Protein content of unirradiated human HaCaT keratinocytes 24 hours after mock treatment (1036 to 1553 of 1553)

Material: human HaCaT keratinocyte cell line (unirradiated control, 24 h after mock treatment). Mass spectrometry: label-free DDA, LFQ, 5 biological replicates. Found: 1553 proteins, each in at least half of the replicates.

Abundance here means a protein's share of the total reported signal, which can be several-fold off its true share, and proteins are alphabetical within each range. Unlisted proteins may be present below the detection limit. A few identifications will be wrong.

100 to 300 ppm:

| gene | protein name |
| --- | --- |
| ABCF1 | ATP-binding cassette sub-family F member 1 |
| ABCF2 | ATP-binding cassette sub-family F member 2 |
| ABI1 | Abl interactor 1 |
| ADSL | Adenylosuccinate lyase |
| AKR7A2 | Aflatoxin B1 aldehyde reductase member 2 |
| ARPC4 | Actin-related protein 2/3 complex subunit 4 |
| ATP5PO | ATP synthase peripheral stalk subunit OSCP, mitochondrial |
| ATP6V1B2 | V-type proton ATPase subunit B, brain isoform |
| ATP6V1H | V-type proton ATPase subunit H |
| BZW2 | eIF5-mimic protein 1 |
| CBFB | Core-binding factor subunit beta |
| CDC5L | Cell division cycle 5-like protein |
| CHCHD3 | MICOS complex subunit MIC19 |
| CHD4 | Chromodomain-helicase-DNA-binding protein 4 |
| CHERP | Calcium homeostasis endoplasmic reticulum protein |
| CIAO1 | Probable cytosolic iron-sulfur protein assembly protein CIAO1 |
| COASY | Bifunctional coenzyme A synthase |
| DENR | Density-regulated protein |
| DHFR | Dihydrofolate reductase |
| DNAJB1 | DnaJ homolog subfamily B member 1 |
| DNM1L | Dynamin-1-like protein |
| DYNC1LI2 | Cytoplasmic dynein 1 light intermediate chain 2 |
| EHBP1L1 | EH domain-binding protein 1-like protein 1 |
| EIF3M | Eukaryotic translation initiation factor 3 subunit M |
| EMG1 | Ribosomal RNA small subunit methyltransferase NEP1 |
| ESRP1 | Epithelial splicing regulatory protein 1 |
| ETFA | Electron transfer flavoprotein subunit alpha, mitochondrial |
| FAM98B | Protein FAM98B |
| FBLIM1 | Filamin-binding LIM protein 1 |
| FTSJ3 | pre-rRNA 2'-O-ribose RNA methyltransferase FTSJ3 |
| GIGYF2 | GRB10-interacting GYF protein 2 |
| GIPC1 | PDZ domain-containing protein GIPC1 |
| GLUD1/GLUD2 | Glutamate dehydrogenase 1, mitochondrial |
| GTF2I | General transcription factor II-I |
| GTPBP4 | GTP-binding protein 4 |
| HLA-B | HLA class I histocompatibility antigen, B alpha chain |
| HMBS | Porphobilinogen deaminase |
| HMGCS1 | Hydroxymethylglutaryl-CoA synthase, cytoplasmic |
| HSPA2 | Heat shock-related 70 kDa protein 2 |
| HTATIP2 | Protein HTATIP2 |
| HUWE1 | E3 ubiquitin-protein ligase HUWE1 |
| IGBP1 | Immunoglobulin-binding protein 1 |
| IGF2BP3 | Insulin-like growth factor 2 mRNA-binding protein 3 |
| IRF2BP2 | Interferon regulatory factor 2-binding protein 2 |
| LAMP2 | Lysosome-associated membrane glycoprotein 2 |
| LSM3 | U6 snRNA-associated Sm-like protein LSm3 |
| METAP1 | Methionine aminopeptidase 1 |
| MYH14 | Myosin-14 |
| MYOF | Myoferlin |
| NAA10 | N-alpha-acetyltransferase 10 |
| NAA15 | N-alpha-acetyltransferase 15, NatA auxiliary subunit |
| NLE1 | Notchless protein homolog 1 |
| NOB1 | RNA-binding protein NOB1 |
| NOSIP | Nitric oxide synthase-interacting protein |
| NSUN2 | RNA cytosine C(5)-methyltransferase NSUN2 |
| NT5DC1 | 5'-nucleotidase domain-containing protein 1 |
| NUMA1 | Nuclear mitotic apparatus protein 1 |
| NUP153 | Nuclear pore complex protein Nup153 |
| NUP43 | Nucleoporin Nup43 |
| OAT | Ornithine aminotransferase, mitochondrial |
| PCLAF | PCNA-associated factor |
| PDAP1 | 28 kDa heat- and acid-stable phosphoprotein |
| PDCD4 | Programmed cell death protein 4 |
| PDCD6IP | Programmed cell death 6-interacting protein |
| PDLIM5 | PDZ and LIM domain protein 5 |
| PFDN1 | Prefoldin subunit 1 |
| PFKM | ATP-dependent 6-phosphofructokinase, muscle type |
| PHF5A | PHD finger-like domain-containing protein 5A |
| POLR1C | DNA-directed RNA polymerases I and III subunit RPAC1 |
| PPIH | Peptidyl-prolyl cis-trans isomerase H |
| PPP1CC | Serine/threonine-protein phosphatase PP1-gamma catalytic subunit |
| PPP1R12A | Protein phosphatase 1 regulatory subunit 12A |
| PPP1R13L | RelA-associated inhibitor |
| PRPF4 | U4/U6 small nuclear ribonucleoprotein Prp4 |
| PRPS1 | Ribose-phosphate pyrophosphokinase 1 |
| PSMB9 | Proteasome subunit beta type-9 |
| PSMD9 | 26S proteasome non-ATPase regulatory subunit 9 |
| PSPC1 | Paraspeckle component 1 |
| PUS7 | Pseudouridylate synthase 7 homolog |
| REXO2 | Oligoribonuclease, mitochondrial |
| RPA1 | Replication protein A 70 kDa DNA-binding subunit |
| RPF2 | Ribosome production factor 2 homolog |
| RRP9 | U3 small nucleolar RNA-interacting protein 2 |
| SAE1 | SUMO-activating enzyme subunit 1 |
| SCP2 | Sterol carrier protein 2 |
| SDHA | Succinate dehydrogenase [ubiquinone] flavoprotein subunit, mitochondrial |
| SEPHS1 | Selenide, water dikinase 1 |
| SEPTIN8 | Septin-8 |
| SH3GL1 | Endophilin-A2 |
| SHMT2 | Serine hydroxymethyltransferase, mitochondrial |
| SLK | STE20-like serine/threonine-protein kinase |
| SNCG | Gamma-synuclein |
| SOX15 | Transcription factor SOX-15 |
| SRRT | Serrate RNA effector molecule homolog |
| SSBP1 | Single-stranded DNA-binding protein, mitochondrial |
| TCEA1 | Transcription elongation factor A protein 1 |
| TCERG1 | Transcription elongation regulator 1 |
| TIAL1 | Nucleolysin TIAR |
| TIMM9 | Mitochondrial import inner membrane translocase subunit Tim9 |
| TIPRL | TIP41-like protein |
| TLN1 | Talin-1 |
| TP53 | Cellular tumor antigen p53 |
| TSNAX | Translin-associated protein X |
| TWF1 | Twinfilin-1 |
| TXLNA | Alpha-taxilin |
| UBE2M | NEDD8-conjugating enzyme Ubc12 |
| UFD1 | Ubiquitin recognition factor in ER-associated degradation protein 1 |
| USP14 | Ubiquitin carboxyl-terminal hydrolase 14 |
| VSNL1 | Visinin-like protein 1 |

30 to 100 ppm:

| gene | name |
| --- | --- |
| AAMP | Angio-associated migratory cell protein |
| ACADVL | Very long-chain specific acyl-CoA dehydrogenase, mitochondrial |
| ACAT1 | Acetyl-CoA acetyltransferase, mitochondrial |
| ADAR | Double-stranded RNA-specific adenosine deaminase |
| ADNP | Activity-dependent neuroprotector homeobox protein |
| AGPS | Alkyldihydroxyacetonephosphate synthase, peroxisomal |
| AIP | AH receptor-interacting protein |
| ALDH9A1 | 4-trimethylaminobutyraldehyde dehydrogenase |
| AP1B1 | AP-1 complex subunit beta-1 |
| AP2A1 | AP-2 complex subunit alpha-1 |
| AP2M1 | AP-2 complex subunit mu |
| AP3D1 | AP-3 complex subunit delta-1 |
| ARF6 | ADP-ribosylation factor 6 |
| ARFGAP1 | ADP-ribosylation factor GTPase-activating protein 1 |
| ARFGAP2 | ADP-ribosylation factor GTPase-activating protein 2 |
| ARHGEF7 | Rho guanine nucleotide exchange factor 7 |
| ASNS | Asparagine synthetase [glutamine-hydrolyzing] |
| ATG3 | Ubiquitin-like-conjugating enzyme ATG3 |
| ATP6V1E1 | V-type proton ATPase subunit E 1 |
| ATXN10 | Ataxin-10 |
| BAG2 | BAG family molecular chaperone regulator 2 |
| BAG6 | Large proline-rich protein BAG6 |
| BASP1 | Brain acid soluble protein 1 |
| BAX | Apoptosis regulator BAX |
| BCAM | Basal cell adhesion molecule |
| BICD2 | Protein bicaudal D homolog 2 |
| BLVRA | Biliverdin reductase A |
| BMS1 | Ribosome biogenesis protein BMS1 homolog |
| BPNT1 | 3'(2'),5'-bisphosphate nucleotidase 1 |
| BRK1 | Protein BRICK1 |
| BSG | Basigin |
| BUD31 | Protein BUD31 homolog |
| CAD | Multifunctional protein CAD |
| CALB2 | Calretinin |
| CARM1 | Histone-arginine methyltransferase CARM1 |
| CBX5 | Chromobox protein homolog 5 |
| CCAR1 | Cell division cycle and apoptosis regulator protein 1 |
| CCDC124 | Coiled-coil domain-containing protein 124 |
| CCDC50 | Coiled-coil domain-containing protein 50 |
| CD2AP | CD2-associated protein |
| CDC20 | Cell division cycle protein 20 homolog |
| CDC73 | Parafibromin |
| CDH1 | Cadherin-1 |
| CDK6 | Cyclin-dependent kinase 6 |
| CELF1 | CUGBP Elav-like family member 1 |
| CETN2 | Centrin-2 |
| CHMP1A | Charged multivesicular body protein 1a |
| CKAP5 | Cytoskeleton-associated protein 5 |
| CLINT1 | Clathrin interactor 1 |
| CLIP1 | CAP-Gly domain-containing linker protein 1 |
| CLUH | Clustered mitochondria protein homolog |
| CNP | 2',3'-cyclic-nucleotide 3'-phosphodiesterase |
| COPS2 | COP9 signalosome complex subunit 2 |
| COPS4 | COP9 signalosome complex subunit 4 |
| COPS6 | COP9 signalosome complex subunit 6 |
| COPS8 | COP9 signalosome complex subunit 8 |
| COPS9 | COP9 signalosome complex subunit 9 |
| COX17 | Cytochrome c oxidase copper chaperone |
| CPOX | Oxygen-dependent coproporphyrinogen-III oxidase, mitochondrial |
| CPSF7 | Cleavage and polyadenylation specificity factor subunit 7 |
| CRKL | Crk-like protein |
| CRYBG1 | Beta/gamma crystallin domain-containing protein 1 |
| CRYZ | Quinone oxidoreductase |
| CSNK1A1 | Casein kinase I isoform alpha |
| CSNK2A2 | Casein kinase II subunit alpha' |
| CSRP2 | Cysteine and glycine-rich protein 2 |
| CTBP1 | C-terminal-binding protein 1 |
| CTSC | Dipeptidyl peptidase 1 |
| CUL4A | Cullin-4A |
| CWC15 | Spliceosome-associated protein CWC15 homolog |
| DCPS | m7GpppX diphosphatase |
| DCTN1 | Dynactin subunit 1 |
| DDAH1 | N(G),N(G)-dimethylarginine dimethylaminohydrolase 1 |
| DDI2 | Protein DDI1 homolog 2 |
| DDX19A | ATP-dependent RNA helicase DDX19A |
| DDX24 | ATP-dependent RNA helicase DDX24 |
| DDX42 | ATP-dependent RNA helicase DDX42 |
| DDX47 | Probable ATP-dependent RNA helicase DDX47 |
| DDX54 | ATP-dependent RNA helicase DDX54 |
| DDX56 | Probable ATP-dependent RNA helicase DDX56 |
| DFFA | DNA fragmentation factor subunit alpha |
| DHX36 | ATP-dependent DNA/RNA helicase DHX36 |
| DLD | Dihydrolipoyl dehydrogenase, mitochondrial |
| DNAJB11 | DnaJ homolog subfamily B member 11 |
| DNAJC2 | DnaJ homolog subfamily C member 2 |
| DNM2 | Dynamin-2 |
| DNPEP | Aspartyl aminopeptidase |
| DNPH1 | 5-hydroxymethyl-dUMP N-hydrolase |
| DNTTIP2 | Deoxynucleotidyltransferase terminal-interacting protein 2 |
| DOHH | Deoxyhypusine hydroxylase |
| DRAP1 | Dr1-associated corepressor |
| DRG1 | Developmentally-regulated GTP-binding protein 1 |
| DSG3 | Desmoglein-3 |
| ECHS1 | Enoyl-CoA hydratase, mitochondrial |
| ECPAS | Proteasome adapter and scaffold protein ECM29 |
| EDC4 | Enhancer of mRNA-decapping protein 4 |
| EEA1 | Early endosome antigen 1 |
| EEF1E1 | Eukaryotic translation elongation factor 1 epsilon-1 |
| EGFR | Epidermal growth factor receptor |
| EIF4G2 | Eukaryotic translation initiation factor 4 gamma 2 |
| ENAH | Protein enabled homolog |
| EPCAM | Epithelial cell adhesion molecule |
| ETFB | Electron transfer flavoprotein subunit beta |
| EXOSC1 | Exosome complex component CSL4 |
| EXOSC4 | Exosome complex component RRP41 |
| EXOSC5 | Exosome complex component RRP46 |
| FADD | FAS-associated death domain protein |
| FERMT1 | Fermitin family homolog 1 |
| FGFBP1 | Fibroblast growth factor-binding protein 1 |
| FIP1L1 | Pre-mRNA 3'-end-processing factor FIP1 |
| FIS1 | Mitochondrial fission 1 protein |
| FKBP15 | FK506-binding protein 15 |
| FLII | Protein flightless-1 homolog |
| FMR1 | Fragile X messenger ribonucleoprotein 1 |
| FTH1 | Ferritin heavy chain |
| FXR1 | RNA-binding protein FXR1 |
| FXR2 | RNA-binding protein FXR2 |
| GALE | UDP-glucose 4-epimerase |
| GATAD2A | Transcriptional repressor p66-alpha |
| GATAD2B | Transcriptional repressor p66-beta |
| GCLM | Glutamate--cysteine ligase regulatory subunit |
| GDI1 | Rab GDP dissociation inhibitor alpha |
| GFPT1 | Glutamine--fructose-6-phosphate aminotransferase [isomerizing] 1 |
| GFUS | GDP-L-fucose synthase |
| GMFB | Glia maturation factor beta |
| GNL2 | Nucleolar GTP-binding protein 2 |
| GNL3 | Guanine nucleotide-binding protein-like 3 |
| GOLGA2 | Golgin subfamily A member 2 |
| GORASP2 | Golgi reassembly-stacking protein 2 |
| GPKOW | G-patch domain and KOW motifs-containing protein |
| GRB2 | Growth factor receptor-bound protein 2 |
| GSK3B | Glycogen synthase kinase-3 beta |
| GSTK1 | Glutathione S-transferase kappa 1 |
| H1-1 | Histone H1.1 |
| HADHA | Trifunctional enzyme subunit alpha, mitochondrial |
| HDAC2 | Histone deacetylase 2 |
| HEBP1 | Heme-binding protein 1 |
| HMGA2 | High mobility group protein HMGI-C |
| HMGN1 | Non-histone chromosomal protein HMG-14 |
| HPGD | 15-hydroxyprostaglandin dehydrogenase [NAD(+)] |
| HSBP1 | Heat shock factor-binding protein 1 |
| HSD17B10 | 3-hydroxyacyl-CoA dehydrogenase type-2 |
| HSPBP1 | Hsp70-binding protein 1 |
| IDH3A | Isocitrate dehydrogenase [NAD] subunit alpha, mitochondrial |
| IGF2BP2 | Insulin-like growth factor 2 mRNA-binding protein 2 |
| IK | Protein Red |
| ILKAP | Integrin-linked kinase-associated serine/threonine phosphatase 2C |
| IMPDH1 | Inosine-5'-monophosphate dehydrogenase 1 |
| INF2 | Inverted formin-2 |
| ISY1 | Pre-mRNA-splicing factor ISY1 homolog |
| ITGB1 | Integrin beta-1 |
| ITPK1 | Inositol-tetrakisphosphate 1-kinase |
| KLC1 | Kinesin light chain 1 |
| KLF5 | Krueppel-like factor 5 |
| KRT16 | Keratin, type I cytoskeletal 16 |
| KRT2 | Keratin, type II cytoskeletal 2 epidermal |
| LACTB2 | Endoribonuclease LACTB2 |
| LAMA3 | Laminin subunit alpha-3 |
| LAMB3 | Laminin subunit beta-3 |
| LAMC2 | Laminin subunit gamma-2 |
| LANCL1 | Glutathione S-transferase LANCL1 |
| LANCL2 | LanC-like protein 2 |
| LAP3 | Cytosol aminopeptidase |
| LARP4 | La-related protein 4 |
| LARS1 | Leucine--tRNA ligase, cytoplasmic |
| LIMS1/LIMS2 | LIM and senescent cell antigen-like-containing domain protein 1 |
| LRPAP1 | Alpha-2-macroglobulin receptor-associated protein |
| LRRC47 | Leucine-rich repeat-containing protein 47 |
| LSM12 | Protein LSM12 |
| LSM2 | U6 snRNA-associated Sm-like protein LSm2 |
| LUZP1 | Leucine zipper protein 1 |
| LYAR | Cell growth-regulating nucleolar protein |
| MAPK14 | Mitogen-activated protein kinase 14 |
| MAPRE2 | Microtubule-associated protein RP/EB family member 2 |
| ME1 | NADP-dependent malic enzyme |
| MEAK7 | MTOR-associated protein MEAK7 |
| MFAP1 | Microfibrillar-associated protein 1 |
| MICALL1 | MICAL-like protein 1 |
| MLF2 | Myeloid leukemia factor 2 |
| MOB1B/MOB1A | MOB kinase activator 1B |
| MPHOSPH10 | U3 small nucleolar ribonucleoprotein protein MPP10 |
| MPRIP | Myosin phosphatase Rho-interacting protein |
| MRE11 | Double-strand break repair protein MRE11 |
| MRI1 | Methylthioribose-1-phosphate isomerase |
| MRPL12 | Large ribosomal subunit protein bL12m |
| MSH2 | DNA mismatch repair protein Msh2 |
| MTREX | Exosome RNA helicase MTR4 |
| MYO1E | Unconventional myosin-Ie |
| NAA50 | N-alpha-acetyltransferase 50 |
| NAPA | Alpha-soluble NSF attachment protein |
| NAPRT | Nicotinate phosphoribosyltransferase |
| NCBP2 | Nuclear cap-binding protein subunit 2 |
| NCKAP1 | Nck-associated protein 1 |
| NDRG1 | Protein NDRG1 |
| NDUFA8 | NADH dehydrogenase [ubiquinone] 1 alpha subcomplex subunit 8 |
| NELFE | Negative elongation factor E |
| NIBAN1 | Protein Niban 1 |
| NIF3L1 | NIF3-like protein 1 |
| NIFK | MKI67 FHA domain-interacting nucleolar phosphoprotein |
| NLN | Neurolysin, mitochondrial |
| NOP10 | H/ACA ribonucleoprotein complex subunit 3 |
| NOP16 | Nucleolar protein 16 |
| NPLOC4 | Nuclear protein localization protein 4 homolog |
| NT5C2 | Cytosolic purine 5'-nucleotidase |
| NTMT1 | N-terminal Xaa-Pro-Lys N-methyltransferase 1 |
| NUDCD2 | NudC domain-containing protein 2 |
| NUDCD3 | NudC domain-containing protein 3 |
| NUP155 | Nuclear pore complex protein Nup155 |
| NUP214 | Nuclear pore complex protein Nup214 |
| NUP35 | Nucleoporin NUP35 |
| NUP37 | Nucleoporin Nup37 |
| OGFR | Opioid growth factor receptor |
| OGT | UDP-N-acetylglucosamine--peptide N-acetylglucosaminyltransferase 110 kDa subunit |
| PACSIN3 | Protein kinase C and casein kinase substrate in neurons protein 3 |
| PARVA | Alpha-parvin |
| PAWR | PRKC apoptosis WT1 regulator protein |
| PBDC1 | Protein PBDC1 |
| PDCD10 | Programmed cell death protein 10 |
| PDCD6 | Programmed cell death protein 6 |
| PDLIM2 | PDZ and LIM domain protein 2 |
| PELP1 | Proline-, glutamic acid- and leucine-rich protein 1 |
| PFDN4 | Prefoldin subunit 4 |
| PHF6 | PHD finger protein 6 |
| PICALM | Phosphatidylinositol-binding clathrin assembly protein |
| PITHD1 | PITH domain-containing protein 1 |
| PKP2 | Plakophilin-2 |
| PLPBP | Pyridoxal phosphate homeostasis protein |
| PLXNB2 | Plexin-B2 |
| POFUT1 | GDP-fucose protein O-fucosyltransferase 1 |
| POLD3 | DNA polymerase delta subunit 3 |
| POLDIP3 | Polymerase delta-interacting protein 3 |
| POLE3 | DNA polymerase epsilon subunit 3 |
| POLR1D | DNA-directed RNA polymerases I and III subunit RPAC2 |
| POLR1G | DNA-directed RNA polymerase I subunit RPA34 |
| POLR2E | DNA-directed RNA polymerases I, II, and III subunit RPABC1 |
| POP1 | Ribonucleases P/MRP protein subunit POP1 |
| PPIL4 | Peptidyl-prolyl cis-trans isomerase-like 4 |
| PPP1R18 | Phostensin |
| PPP1R7 | Protein phosphatase 1 regulatory subunit 7 |
| PPP1R8 | Nuclear inhibitor of protein phosphatase 1 |
| PPP2R1B | Serine/threonine-protein phosphatase 2A 65 kDa regulatory subunit A beta isoform |
| PPP5C | Serine/threonine-protein phosphatase 5 |
| PRKCI | Protein kinase C iota type |
| PRKDC | DNA-dependent protein kinase catalytic subunit |
| PRMT3 | Protein arginine N-methyltransferase 3 |
| PRPF6 | Pre-mRNA-processing factor 6 |
| PRPSAP2 | Phosphoribosyl pyrophosphate synthase-associated protein 2 |
| PRRC2C | Protein PRRC2C |
| PSMD5 | 26S proteasome non-ATPase regulatory subunit 5 |
| PSMD8 | 26S proteasome non-ATPase regulatory subunit 8 |
| PSME3IP1 | PSME3-interacting protein |
| PSMF1 | Proteasome inhibitor PI31 subunit |
| PSMG1 | Proteasome assembly chaperone 1 |
| PTGES2 | Prostaglandin E synthase 2 |
| PTRHD1 | Putative peptidyl-tRNA hydrolase PTRHD1 |
| PWP1 | Periodic tryptophan protein 1 homolog |
| PYM1 | Partner of Y14 and mago |
| QKI | KH domain-containing RNA-binding protein QKI |
| RAB5C | Ras-related protein Rab-5C |
| RAD21 | Double-strand-break repair protein rad21 homolog |
| RAD50 | DNA repair protein RAD50 |
| RALA | Ras-related protein Ral-A |
| RANBP2 | E3 SUMO-protein ligase RanBP2 |
| RANBP3 | Ran-binding protein 3 |
| RAP1B/RAP1BL | Ras-related protein Rap-1b |
| RAVER1 | Ribonucleoprotein PTB-binding 1 |
| RBM10 | RNA-binding protein 10 |
| RBM12 | RNA-binding protein 12 |
| RBM15 | RNA-binding protein 15 |
| RBM22 | Pre-mRNA-splicing factor RBM22 |
| RBX1 | E3 ubiquitin-protein ligase RBX1 |
| RCN2 | Reticulocalbin-2 |
| RECQL | ATP-dependent DNA helicase Q1 |
| RFC2 | Replication factor C subunit 2 |
| RFC3 | Replication factor C subunit 3 |
| RFC4 | Replication factor C subunit 4 |
| RMDN1 | Regulator of microtubule dynamics protein 1 |
| RPE | Ribulose-phosphate 3-epimerase |
| RPL7L1 | Ribosomal protein uL30-like |
| RPS6KA1 | Ribosomal protein S6 kinase alpha-1 |
| RRBP1 | Ribosome-binding protein 1 |
| RRM2 | Ribonucleoside-diphosphate reductase subunit M2 |
| RRP1 | Ribosomal RNA processing protein 1 homolog A |
| RRP12 | RRP12-like protein |
| RRS1 | Ribosome biogenesis regulatory protein homolog |
| RSL24D1 | Probable ribosome biogenesis protein RLP24 |
| RTF2 | Replication termination factor 2 |
| SAMHD1 | Deoxynucleoside triphosphate triphosphohydrolase SAMHD1 |
| SART1 | U4/U6.U5 tri-snRNP-associated protein 1 |
| SART3 | Spliceosome associated factor 3, U4/U6 recycling protein |
| SCRN1 | Secernin-1 |
| SEC23B | Protein transport protein Sec23B |
| SEC24C | Protein transport protein Sec24C |
| SF3B5 | Splicing factor 3B subunit 5 |
| SH3BP1/BARGIN | SH3 domain-binding protein 1 |
| SHMT1 | Serine hydroxymethyltransferase, cytosolic |
| SLC1A5 | Neutral amino acid transporter B(0) |
| SLC4A1AP | Kanadaptin |
| SMARCC2 | SWI/SNF complex subunit SMARCC2 |
| SMARCE1 | SWI/SNF-related matrix-associated actin-dependent regulator of chromatin subfamily E member 1 |
| SMC1A | Structural maintenance of chromosomes protein 1A |
| SMC3 | Structural maintenance of chromosomes protein 3 |
| SMN1 | Survival motor neuron protein |
| SMNDC1 | Survival of motor neuron-related-splicing factor 30 |
| SMU1 | WD40 repeat-containing protein SMU1 |
| SNAP29 | Synaptosomal-associated protein 29 |
| SNX1 | Sorting nexin-1 |
| SNX12 | Sorting nexin-12 |
| SNX3 | Sorting nexin-3 |
| SNX6 | Sorting nexin-6 |
| SOD2 | Superoxide dismutase [Mn], mitochondrial |
| SON | Protein SON |
| SPAG9 | C-Jun-amino-terminal kinase-interacting protein 4 |
| SPRR1B/SPRR1A | Cornifin-B |
| SRP68 | Signal recognition particle subunit SRP68 |
| SRSF5 | Serine/arginine-rich splicing factor 5 |
| SSNA1 | Microtubule nucleation factor SSNA1 |
| ST14 | Suppressor of tumorigenicity 14 protein |
| STAM | Signal transducing adapter molecule 1 |
| STUB1 | E3 ubiquitin-protein ligase CHIP |
| SUMF2 | Inactive C-alpha-formylglycine-generating enzyme 2 |
| SUPT5H | Transcription elongation factor SPT5 |
| SUPT6H | Transcription elongation factor SPT6 |
| SURF6 | Surfeit locus protein 6 |
| SVIL | Supervillin |
| SWAP70 | Switch-associated protein 70 |
| TBL3 | Transducin beta-like protein 3 |
| TERF2IP | Telomeric repeat-binding factor 2-interacting protein 1 |
| TFRC | Transferrin receptor protein 1 |
| TGFBI | Transforming growth factor-beta-induced protein ig-h3 |
| THYN1 | Thymocyte nuclear protein 1 |
| TIMM8A | Mitochondrial import inner membrane translocase subunit Tim8 A |
| TOLLIP | Toll-interacting protein |
| TOP1 | DNA topoisomerase 1 |
| TP53BP1 | TP53-binding protein 1 |
| TP63 | Tumor protein 63 |
| TPP2 | Tripeptidyl-peptidase 2 |
| TPX2 | Targeting protein for Xklp2 |
| TRAFD1 | TRAF-type zinc finger domain-containing protein 1 |
| TRAPPC3 | Trafficking protein particle complex subunit 3 |
| TRIM16 | Tripartite motif-containing protein 16 |
| TRIP10 | Cdc42-interacting protein 4 |
| TRIR | Telomerase RNA component interacting RNase |
| TRMT6 | tRNA (adenine(58)-N(1))-methyltransferase non-catalytic subunit TRM6 |
| TRMT61A | tRNA (adenine(58)-N(1))-methyltransferase catalytic subunit TRMT61A |
| TSG101 | Tumor susceptibility gene 101 protein |
| TSR1 | Pre-rRNA-processing protein TSR1 homolog |
| TUBG1/TUBG2 | Tubulin gamma-1 chain |
| TWF2 | Twinfilin-2 |
| U2SURP | U2 snRNP-associated SURP motif-containing protein |
| UACA | Uveal autoantigen with coiled-coil domains and ankyrin repeats |
| UAP1 | UDP-N-acetylhexosamine pyrophosphorylase |
| UBA2 | SUMO-activating enzyme subunit 2 |
| UBE2G2 | Ubiquitin-conjugating enzyme E2 G2 |
| UBE2T | Ubiquitin-conjugating enzyme E2 T |
| UBTF | Nucleolar transcription factor 1 |
| UCHL5 | Ubiquitin carboxyl-terminal hydrolase isozyme L5 |
| UCK2 | Uridine-cytidine kinase 2 |
| UGDH | UDP-glucose 6-dehydrogenase |
| UHRF1 | E3 ubiquitin-protein ligase UHRF1 |
| UMPS | Uridine 5'-monophosphate synthase |
| UNC45A | Protein unc-45 homolog A |
| UQCRH | Cytochrome b-c1 complex subunit 6, mitochondrial |
| USO1 | General vesicular transport factor p115 |
| USP10 | Ubiquitin carboxyl-terminal hydrolase 10 |
| UTP14A | U3 small nucleolar RNA-associated protein 14 homolog A |
| UTP18 | U3 small nucleolar RNA-associated protein 18 homolog |
| VAT1 | Synaptic vesicle membrane protein VAT-1 homolog |
| VRK1 | Serine/threonine-protein kinase VRK1 |
| VTA1 | Vacuolar protein sorting-associated protein VTA1 homolog |
| WASF2 | Actin-binding protein WASF2 |
| WDHD1 | WD repeat and HMG-box DNA-binding protein 1 |
| WDR18 | WD repeat-containing protein 18 |
| WDR74 | WD repeat-containing protein 74 |
| WDR82 | WD repeat-containing protein 82 |
| YLPM1 | YLP motif-containing protein 1 |
| YTHDF2 | YTH domain-containing family protein 2 |
| YY1 | Transcriptional repressor protein YY1 |
| ZC3H14 | Zinc finger CCCH domain-containing protein 14 |
| ZC3H15 | Zinc finger CCCH domain-containing protein 15 |
| ZC3H18 | Zinc finger CCCH domain-containing protein 18 |
| ZC3H4 | Zinc finger CCCH domain-containing protein 4 |
| ZFP91 | E3 ubiquitin-protein ligase ZFP91 |
| ZNF326 | DBIRD complex subunit ZNF326 |
| ZNF622 | Cytoplasmic 60S subunit biogenesis factor ZNF622 |
| ZPR1 | Zinc finger protein ZPR1 |
| ZRANB2 | Zinc finger Ran-binding domain-containing protein 2 |

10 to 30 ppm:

| symbol | protein name |
| --- | --- |
| ABRAXAS2 | BRISC complex subunit Abraxas 2 |
| BAIAP2L1 | BAR/IMD domain-containing adapter protein 2-like 1 |
| BYSL | Bystin |
| GCN1 | Stalled ribosome sensor GCN1 |
| LMO7 | LIM domain only protein 7 |
| MARCKSL1 | MARCKS-related protein |
| NCBP3 | Nuclear cap-binding protein subunit 3 |
| NUDT15 | Nucleotide triphosphate diphosphatase NUDT15 |
| OXSR1 | Serine/threonine-protein kinase OSR1 |
| PEX19 | Peroxisomal biogenesis factor 19 |
| PNO1 | RNA-binding protein PNO1 |
| RAB21 | Ras-related protein Rab-21 |
| SDCBP | Syntenin-1 |
| SLC25A5 | ADP/ATP translocase 2 |
| SSU72 | RNA polymerase II subunit A C-terminal domain phosphatase SSU72 |
| THUMPD1 | THUMP domain-containing protein 1 |
| UBL4A | Ubiquitin-like protein 4A |
| UQCRC1 | Cytochrome b-c1 complex subunit 1, mitochondrial |
| UQCRC2 | Cytochrome b-c1 complex subunit 2, mitochondrial |
| USP15 | Ubiquitin carboxyl-terminal hydrolase 15 |
| XPO5 | Exportin-5 |

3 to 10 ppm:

| gene name | protein |
| --- | --- |
| NSRP1 | Nuclear speckle splicing regulatory protein 1 |